## KIAA1586 E3 SUMO-protein ligase KIAA1586, Homo sapiens

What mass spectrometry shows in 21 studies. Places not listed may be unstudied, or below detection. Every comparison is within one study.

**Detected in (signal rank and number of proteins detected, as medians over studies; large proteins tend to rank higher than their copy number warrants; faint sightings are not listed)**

* T-REx-293 cells: rank 3400 of 8900 (1 study)
* glioblastoma tumor: rank 2200 of 3100 (1 study)
* MAST109 cells: rank 3800 of 8700 (1 study)
* KCNR cells: rank 4200 of 8700 (1 study)
* Mast97 cells: rank 4300 of 8700 (1 study)
* iPSC-derived cardiomyocytes: rank 4000 of 6000 (1 study)
* SH-SY5Y cells: rank 4900 of 8700 (1 study)
* endothelial colony forming cells: rank 4900 of 8300 (1 study)
* induced pluripotent stem cells: rank 4700 of 7200 (1 study)
* HEK293 cells: rank 5300 of 8100 (1 study)
* embryoid bodies: rank 6500 of 9500 (1 study)
* Merkel cell carcinoma xenograft tumor (Homo sapiens with Mus musculus): rank 7400 of 11000 (1 study)

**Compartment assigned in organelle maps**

* nucleus: NCI-H2009 cells, HEK293 cells
* high-density nucleosol, including ribosome: MCF7 cells

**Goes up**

* human HEK293T cells; MG132 vs DMSO in complete medium: 2.9x (n=4)
* human HMC3 microglial cells; Torin2 (24 h) vs DMSO: 2.1x (n=3)
* human K562 chronic myeloid leukemia cells and their imatinib-resistant derivative ImR; imatinib-resistant ImR vs parental K562, both drug-free: 1.9x (n=4)

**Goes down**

* human NCI-H660 cells; compound T (48 h) vs DMSO: 1.6x (n=3)
* human OPM2 multiple myeloma cells; 3 nM carfilzomib (16 h) vs DMSO: 1.6x (n=3)
* human RC-K8 lymphoma cell clones; ZNF217 knockout vs wild type: 1.4x (n=4)
* human SH-SY5Y neuroblastoma cells; differentiation for 10 days vs undifferentiated, wild type: 1.7x (n=3)
* human VCaP prostate cancer cells after 2 days in hormone-deprived medium; 1 nM R1881 for 14 h vs DMSO: 1.6x (n=3)

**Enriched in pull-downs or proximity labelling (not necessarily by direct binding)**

* streptavidin pull-downs of biotinylated proteins from human HEK293T cells expressing miniTurbo fusions; MAFG miniTurbo pull-down (DMSO) vs NLS-miniTurbo control: quantified only in MAFG DMSO (n=2)
* streptavidin pull-downs of biotinylated proteins from human RKO cells expressing TurboID-TRIM52 vs streptavidin pull-downs of biotinylated proteins from human RKO cells expressing TurboID-EGFP; TurboID-TRIM52 pull-down vs TurboID-EGFP pull-down, both with epoxomicin: 3.6x (n=3)